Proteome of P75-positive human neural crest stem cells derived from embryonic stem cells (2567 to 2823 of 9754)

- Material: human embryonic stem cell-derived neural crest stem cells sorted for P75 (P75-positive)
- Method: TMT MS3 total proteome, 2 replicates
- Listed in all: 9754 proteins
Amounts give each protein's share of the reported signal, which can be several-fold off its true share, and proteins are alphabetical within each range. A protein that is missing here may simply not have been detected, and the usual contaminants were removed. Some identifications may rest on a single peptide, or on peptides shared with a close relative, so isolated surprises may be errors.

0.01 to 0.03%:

| gene name | description |
| --- | --- |
| AAK1 | AP2-associated protein kinase 1 |
| AARSD1 | Alanyl-tRNA editing protein Aarsd1 |
| ABRACL | Costars family protein ABRACL |
| ADD2 | Beta-adducin |
| AGPAT1 | 1-acyl-sn-glycerol-3-phosphate acyltransferase alpha |
| AIP | AH receptor-interacting protein |
| ANAPC7 | Anaphase-promoting complex subunit 7 |
| APPL1 | DCC-interacting protein 13-alpha |
| ARF4 | ADP-ribosylation factor 4 |
| ARID1B | AT-rich interactive domain-containing protein 1B |
| ARIH1 | E3 ubiquitin-protein ligase ARIH1 |
| ARMCX1 | Armadillo repeat-containing X-linked protein 1 |
| ARPIN | Arpin |
| ARPP19 | cAMP-regulated phosphoprotein 19 |
| ASF1A | Histone chaperone ASF1A |
| ASL | Argininosuccinate lyase |
| ATP11C | Phospholipid-transporting ATPase IG |
| ATP1B1 | Sodium/potassium-transporting ATPase subunit beta-1 |
| BABAM2 | BRISC and BRCA1-A complex member 2 |
| BAG3 | BAG family molecular chaperone regulator 3 |
| BAG5 | BAG family molecular chaperone regulator 5 |
| BCAT2 | Branched-chain-amino-acid aminotransferase, mitochondrial |
| BGN | Biglycan |
| BICD2 | Protein bicaudal D homolog 2 |
| BPNT2 | Golgi-resident adenosine 3',5'-bisphosphate 3'-phosphatase |
| BRD1 | Bromodomain-containing protein 1 |
| CD63 | CD63 antigen |
| CDC16 | Cell division cycle protein 16 homolog |
| CENPH | Centromere protein H |
| CHD8 | Chromodomain-helicase-DNA-binding protein 8 |
| CIAO1 | Probable cytosolic iron-sulfur protein assembly protein CIAO1 |
| CLGN | Calmegin |
| CLPB | Mitochondrial disaggregase |
| CNOT11 | CCR4-NOT transcription complex subunit 11 |
| COLGALT2 | Procollagen galactosyltransferase 2 |
| COPS5 | COP9 signalosome complex subunit 5 |
| CPSF4 | Cleavage and polyadenylation specificity factor subunit 4 |
| CPSF7 | Cleavage and polyadenylation specificity factor subunit 7 |
| CSNK1A1 | Casein kinase I isoform alpha |
| CSNK2A2 | Casein kinase II subunit alpha' |
| CTBP1 | C-terminal-binding protein 1 |
| CTSV | Cathepsin L2 |
| DAB2 | Disabled homolog 2 |
| DBI | Acyl-CoA-binding protein |
| DCAF13 | DDB1- and CUL4-associated factor 13 |
| DCHS1 | Protocadherin-16 |
| DCLK2 | Serine/threonine-protein kinase DCLK2 |
| DCUN1D5 | DCN1-like protein 5 |
| DDAH1 | N(G),N(G)-dimethylarginine dimethylaminohydrolase 1 |
| DDX52 | Probable ATP-dependent RNA helicase DDX52 |
| DECR1 | 2,4-dienoyl-CoA reductase [(3E)-enoyl-CoA-producing], mitochondrial |
| DHCR7 | 7-dehydrocholesterol reductase |
| DHX40 | Probable ATP-dependent RNA helicase DHX40 |
| DNM1 | Dynamin-1 |
| DYNLL2 | Dynein light chain 2, cytoplasmic |
| EEF1E1 | Eukaryotic translation elongation factor 1 epsilon-1 |
| EEFSEC | Selenocysteine-specific elongation factor |
| EGLN1 | Egl nine homolog 1 |
| EIF1B | Eukaryotic translation initiation factor 1b |
| EIF2B5 | Translation initiation factor eIF2B subunit epsilon |
| EMC7 | Endoplasmic reticulum membrane protein complex subunit 7 |
| EPHX1 | Epoxide hydrolase 1 |
| ERLEC1 | Endoplasmic reticulum lectin 1 |
| FAM120A | Constitutive coactivator of PPAR-gamma-like protein 1 |
| FANCD2 | Fanconi anemia group D2 protein |
| FAR1 | Fatty acyl-CoA reductase 1 |
| FECH | Ferrochelatase, mitochondrial |
| FNDC3B | Fibronectin type III domain-containing protein 3B |
| FOXK1 | Forkhead box protein K1 |
| FTH1 | Ferritin heavy chain |
| GALNT7 | N-acetylgalactosaminyltransferase 7 |
| GATAD2B | Transcriptional repressor p66-beta |
| GBE1 | 1,4-alpha-glucan-branching enzyme |
| GDPD1 | Lysophospholipase D GDPD1 |
| GGA2 | ADP-ribosylation factor-binding protein GGA2 |
| GLUL | Glutamine synthetase |
| GMDS | GDP-mannose 4,6 dehydratase |
| GNB1 | Guanine nucleotide-binding protein G(I)/G(S)/G(T) subunit beta-1 |
| GPATCH8 | G patch domain-containing protein 8 |
| GTPBP10 | GTP-binding protein 10 |
| HDAC1 | Histone deacetylase 1 |
| HEATR3 | HEAT repeat-containing protein 3 |
| HMCES | Abasic site processing protein HMCES |
| HMG20B | SWI/SNF-related matrix-associated actin-dependent regulator of chromatin subfamily E member 1-related |
| IGBP1 | Immunoglobulin-binding protein 1 |
| IKBKG | NF-kappa-B essential modulator |
| ITGB5 | Integrin beta-5 |
| KNSTRN | Small kinetochore-associated protein |
| LSM14A | Protein LSM14 homolog A |
| LSM14B | Protein LSM14 homolog B |
| MAP1LC3B | Microtubule-associated protein 1 light chain 3 beta |
| MAP7D3 | MAP7 domain-containing protein 3 |
| MAPRE3 | Microtubule-associated protein RP/EB family member 3 |
| MAT2B | Methionine adenosyltransferase 2 subunit beta |
| MBD1 | Methyl-CpG-binding domain protein 1 |
| MGA | MAX gene-associated protein |
| MIER1 | Mesoderm induction early response protein 1 |
| MMS19 | MMS19 nucleotide excision repair protein homolog |
| MRPL2 | Large ribosomal subunit protein uL2m |
| MRPL24 | Large ribosomal subunit protein uL24m |
| MRPL30 | Large ribosomal subunit protein uL30m |
| MRPL44 | Large ribosomal subunit protein mL44 |
| MRPS15 | Small ribosomal subunit protein uS15m |
| MTA3 | Metastasis-associated protein MTA3 |
| MTAP | S-methyl-5'-thioadenosine phosphorylase |
| MTCH1 | Mitochondrial carrier homolog 1 |
| MTHFD2 | Bifunctional methylenetetrahydrofolate dehydrogenase/cyclohydrolase, mitochondrial |
| NAA35 | N-alpha-acetyltransferase 35, NatC auxiliary subunit |
| NCAM2 | Neural cell adhesion molecule 2 |
| NCDN | Neurochondrin |
| NDUFB11 | NADH dehydrogenase [ubiquinone] 1 beta subcomplex subunit 11, mitochondrial |
| NEK7 | Serine/threonine-protein kinase Nek7 |
| NEPRO | Nucleolus and neural progenitor protein |
| NIPSNAP1 | Protein NipSnap homolog 1 |
| NIPSNAP2 | Protein NipSnap homolog 2 |
| NMRAL1 | NmrA-like family domain-containing protein 1 |
| NUDT11 | Diphosphoinositol polyphosphate phosphohydrolase 3-beta |
| NUP43 | Nucleoporin Nup43 |
| OCRL | Inositol polyphosphate 5-phosphatase OCRL |
| OXA1L | Mitochondrial inner membrane protein OXA1L |
| PAK1 | Serine/threonine-protein kinase PAK 1 |
| PAK1IP1 | p21-activated protein kinase-interacting protein 1 |
| PCF11 | Pre-mRNA cleavage complex 2 protein Pcf11 |
| PDXDC1 | Pyridoxal-dependent decarboxylase domain-containing protein 1 |
| PFDN5 | Prefoldin subunit 5 |
| PGM2L1 | Glucose 1,6-bisphosphate synthase |
| PIGS | GPI-anchor transamidase component PIGS |
| PIGT | GPI-anchor transamidase component PIGT |
| PLCB3 | 1-phosphatidylinositol 4,5-bisphosphate phosphodiesterase beta-3 |
| PLCD1 | 1-phosphatidylinositol 4,5-bisphosphate phosphodiesterase delta-1 |
| PMS2 | Mismatch repair endonuclease PMS2 |
| POLR2E | DNA-directed RNA polymerases I, II, and III subunit RPABC1 |
| POLR3B | DNA-directed RNA polymerase III subunit RPC2 |
| POP1 | Ribonucleases P/MRP protein subunit POP1 |
| PPM1A | Protein phosphatase 1A |
| PPP4R3B | Serine/threonine-protein phosphatase 4 regulatory subunit 3B |
| PREX1 | Phosphatidylinositol 3,4,5-trisphosphate-dependent Rac exchanger 1 protein |
| PRPF38A | Pre-mRNA-splicing factor 38A |
| PRPF38B | Pre-mRNA-splicing factor 38B |
| PRPS1 | Ribose-phosphate pyrophosphokinase 1 |
| PTPRA | Receptor-type tyrosine-protein phosphatase alpha |
| RAB2A | Ras-related protein Rab-2A |
| RAB5B | Ras-related protein Rab-5B |
| RABGAP1L | Rab GTPase-activating protein 1-like |
| RABGGTA | Geranylgeranyl transferase type-2 subunit alpha |
| RELA | Transcription factor p65 |
| RERE | Arginine-glutamic acid dipeptide repeats protein |
| RNASEH2B | Ribonuclease H2 subunit B |
| RPL37 | Large ribosomal subunit protein eL37 |
| RPP40 | Ribonuclease P protein subunit p40 |
| RRM2 | Ribonucleoside-diphosphate reductase subunit M2 |
| RRP15 | RRP15-like protein |
| RSBN1L | Lysine-specific demethylase RSBN1L |
| S100A11 | Protein S100-A11 |
| SALL4 | Sal-like protein 4 |
| SAP130 | Histone deacetylase complex subunit SAP130 |
| SDE2 | Splicing regulator SDE2 |
| SEH1L | Nucleoporin SEH1 |
| SEPTIN3 | Neuronal-specific septin-3 |
| SLC25A12 | Electrogenic aspartate/glutamate antiporter SLC25A12, mitochondrial |
| SLC27A4 | Long-chain fatty acid transport protein 4 |
| SNAP29 | Synaptosomal-associated protein 29 |
| SNRPC | U1 small nuclear ribonucleoprotein C |
| SP1 | Transcription factor Sp1 |
| SRBD1 | S1 RNA-binding domain-containing protein 1 |
| SRSF9 | Serine/arginine-rich splicing factor 9 |
| STMN4 | Stathmin-4 |
| STUB1 | E3 ubiquitin-protein ligase CHIP |
| STX8 | Syntaxin-8 |
| SUGP1 | SURP and G-patch domain-containing protein 1 |
| TBC1D4 | TBC1 domain family member 4 |
| TELO2 | Telomere length regulation protein TEL2 homolog |
| TLK1 | Serine/threonine-protein kinase tousled-like 1 |
| TMED7 | Transmembrane emp24 domain-containing protein 7 |
| TMX2 | Thioredoxin-related transmembrane protein 2 |
| TRAFD1 | TRAF-type zinc finger domain-containing protein 1 |
| TRIP4 | Activating signal cointegrator 1 |
| TSC2 | Tuberin |
| TSC22D1 | TSC22 domain family protein 1 |
| TTC4 | Tetratricopeptide repeat protein 4 |
| TXLNG | Gamma-taxilin |
| TXNDC12 | Thioredoxin domain-containing protein 12 |
| UBE2D3 | Ubiquitin-conjugating enzyme E2 D3 |
| UBE2Q1 | Ubiquitin-conjugating enzyme E2 Q1 |
| UBQLN2 | Ubiquilin-2 |
| VIRMA | Protein virilizer homolog |
| WDCP | WD repeat and coiled-coil-containing protein |
| WDR89 | WD repeat-containing protein 89 |
| WNT1 | Proto-oncogene Wnt-1 |
| XRN1 | 5'-3' exoribonuclease 1 |
| YME1L1 | ATP-dependent zinc metalloprotease YME1L1 |
| ZC3HC1 | Zinc finger C3HC-type protein 1 |
| ZCCHC8 | Zinc finger CCHC domain-containing protein 8 |
| ZNF830 | Zinc finger protein 830 |

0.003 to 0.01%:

| gene | description |
| --- | --- |
| ADGRL2 | Adhesion G protein-coupled receptor L2 |
| AGFG1 | Arf-GAP domain and FG repeat-containing protein 1 |
| ALDOC | Fructose-bisphosphate aldolase C |
| ARHGAP21 | Rho GTPase-activating protein 21 |
| ATP6V0D1 | V-type proton ATPase subunit d 1 |
| CD59 | CD59 glycoprotein |
| CDK12 | Cyclin-dependent kinase 12 |
| CNOT9 | CCR4-NOT transcription complex subunit 9 |
| CNPY2 | Protein canopy homolog 2 |
| CRK | Adapter molecule crk |
| CSTF1 | Cleavage stimulation factor subunit 1 |
| DFFA | DNA fragmentation factor subunit alpha |
| DHFR | Dihydrofolate reductase |
| DHX16 | Pre-mRNA-splicing factor ATP-dependent RNA helicase DHX16 |
| DNAJC11 | DnaJ homolog subfamily C member 11 |
| DPP9 | Dipeptidyl peptidase 9 |
| DUSP3 | Dual specificity protein phosphatase 3 |
| ECHDC1 | Ethylmalonyl-CoA decarboxylase |
| FUT8 | Alpha-(1,6)-fucosyltransferase |
| GALNS | N-acetylgalactosamine-6-sulfatase |
| GNPNAT1 | Glucosamine 6-phosphate N-acetyltransferase |
| GSK3A | Glycogen synthase kinase-3 alpha |
| HEBP1 | Heme-binding protein 1 |
| HSPA13 | Heat shock 70 kDa protein 13 |
| IFT25 | Intraflagellar transport protein 25 homolog |
| IMPDH1 | Inosine-5'-monophosphate dehydrogenase 1 |
| ITGB3 | Integrin beta-3 |
| JAM2 | Junctional adhesion molecule B |
| LACTB2 | Endoribonuclease LACTB2 |
| LPCAT1 | Lysophosphatidylcholine acyltransferase 1 |
| MCAM | Cell surface glycoprotein MUC18 |
| MICALL1 | MICAL-like protein 1 |
| MRPL49 | Large ribosomal subunit protein mL49 |
| MRPS12 | Small ribosomal subunit protein uS12m |
| NDUFS5 | NADH dehydrogenase [ubiquinone] iron-sulfur protein 5 |
| NSD3 | Histone-lysine N-methyltransferase NSD3 |
| PAXX | Protein PAXX |
| PDP1 | [Pyruvate dehydrogenase [acetyl-transferring]]-phosphatase 1, mitochondrial |
| PPIL2 | RING-type E3 ubiquitin-protein ligase PPIL2 |
| PUS1 | Pseudouridylate synthase 1 homolog |
| RAB11FIP1 | Rab11 family-interacting protein 1 |
| RALB | Ras-related protein Ral-B |
| RBBP9 | Serine hydrolase RBBP9 |
| RIC8A | Chaperone Ric-8A |
| RINT1 | RAD50-interacting protein 1 |
| RPS6KA3 | Ribosomal protein S6 kinase alpha-3 |
| SCCPDH | Saccharopine dehydrogenase-like oxidoreductase |
| SDCBP | Syntenin-1 |
| SIRT1 | NAD-dependent protein deacetylase sirtuin-1 |
| SNRNP27 | U4/U6.U5 small nuclear ribonucleoprotein 27 kDa protein |
| SPG21 | Maspardin |
| SPIN1 | Spindlin-1 |
| STX5 | Syntaxin-5 |
| STXBP1 | Syntaxin-binding protein 1 |
| TBK1 | Serine/threonine-protein kinase TBK1 |
| UBE2H | Ubiquitin-conjugating enzyme E2 H |
| VASP | Vasodilator-stimulated phosphoprotein |
| VPS13A | Intermembrane lipid transfer protein VPS13A |
| VPS16 | Vacuolar protein sorting-associated protein 16 homolog |
| VPS33A | Vacuolar protein sorting-associated protein 33A |
| VPS53 | Vacuolar protein sorting-associated protein 53 homolog |
| WDR33 | pre-mRNA 3' end processing protein WDR33 |
| WDR37 | WD repeat-containing protein 37 |